# tas (Protein tas), Escherichia coli

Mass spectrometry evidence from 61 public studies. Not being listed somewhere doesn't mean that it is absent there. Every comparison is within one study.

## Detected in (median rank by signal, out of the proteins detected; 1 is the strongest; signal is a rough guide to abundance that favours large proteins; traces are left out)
• adhered cells — no. 460 of 1000 (1 study)
• biofilm — no. 670 of 2100 (2 studies, 600 to 740)
• cultured cells (Escherichia coli with Escherichia phage hildybeyeler) — no. 750 of 2400 (1 study)
• cultured cells — no. 680 of 1700 (55 studies, middle half 580 to 890)
• cultured cells (Escherichia coli with Escherichia virus T7) — no. 890 of 2700 (1 study)
• cultured cells (Escherichia coli with Piromyces finnis) — no. 770 of 1600 (1 study)
• cultured cells (Escherichia coli with Eggerthella lenta) — no. 790 of 1300 (1 study)

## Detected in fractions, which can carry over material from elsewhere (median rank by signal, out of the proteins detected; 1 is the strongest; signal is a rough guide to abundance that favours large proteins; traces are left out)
• cultured cells, soluble fraction — no. 380 of 2100 (1 study)
• cultured cells, insoluble fraction — no. 440 of 2200 (1 study)

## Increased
• editing-deficient IleRS vs wild-type IleRS, both with clpB deletion and norvaline added — Escherichia coli K-12 cells — 1.5x (n=4)
• valine added vs no addition, editing-deficient IleRS — Escherichia coli K-12 cells — 1.8x (n=4)
• norvaline added vs no addition, editing-deficient IleRS — Escherichia coli K-12 cells — 1.6x (n=4)

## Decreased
• pta mutant vs wild type — Escherichia coli cells — 1.8x (n=3)
• periplasmic hGH production (DsbA signal peptide) vs empty vector — Escherichia coli W3110 Δrha cells carrying a rhamnose-inducible expression vector, grown in LB — 2.1x (n=3)
• 90 min outgrowth vs stationary phase (0 min) — Escherichia coli K-12 cells growing in LB — 4.9x (n=2)
• early stationary phase vs exponential phase — OOPS interphase (protein-RNA adducts) from UV-cross-linked Escherichia coli K-12 DH5α cells grown in M9LB medium — 1.4x (n=3)
• tusA deletion vs wild type — Escherichia coli BW25113 cells grown anaerobically in LB with nitrate — 1.8x (n=3)
• glucose plus casamino acids vs glucose only, wild type — Escherichia coli BW25113 cells grown in M9 minimal medium — 1.5x (n=3)
• glucose plus casamino acids vs glucose only, argR deletion — Escherichia coli BW25113 cells grown in M9 minimal medium — 1.7x (n=3)
• glucose plus casamino acids vs glucose only, strain LY177 — Escherichia coli cells grown in M9 minimal medium — 2.1x (n=3)